# NCU09191 Ribosome quality control complex subunit 2 in Neurospora crassa

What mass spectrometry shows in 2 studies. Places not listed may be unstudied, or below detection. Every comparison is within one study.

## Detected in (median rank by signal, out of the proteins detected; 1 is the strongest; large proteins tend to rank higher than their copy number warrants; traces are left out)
mycelium — #960 of 3600 (1 study)
conidia — #1600 of 3600 (1 study)
cultured cells — #1800 of 3600 (1 study)